== Probable ATP-dependent RNA helicase DDX46 (DDX46), Bos taurus ==

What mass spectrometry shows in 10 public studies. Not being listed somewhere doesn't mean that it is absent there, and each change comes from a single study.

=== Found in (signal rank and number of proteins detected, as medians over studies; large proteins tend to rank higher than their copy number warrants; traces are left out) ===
MDBK cells: rank 550 of 3100 (1 study)
MDBK cells (Bos taurus with Caprine alphaherpesvirus 1): rank 560 of 3100 (1 study)
blastocyst: rank 900 of 2200 (2 studies, 730 to 1100)
testis: rank 1400 of 4400 (1 study)
anterior pituitary: rank 1400 of 3800 (1 study)
rumen epithelium: rank 1700 of 3000 (1 study)
arcuate nucleus: rank 2300 of 4300 (1 study)
granulosa cells: rank 2400 of 4100 (1 study)
myoblasts: rank 3000 of 4800 (1 study)
kidney: rank 3500 of 5200 (1 study)

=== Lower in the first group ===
primary bovine myoblast lines derived from skeletal muscle and expanded in culture; conventional differentiation medium vs undifferentiated myoblasts in myoblast medium: 1.4-fold (n=2)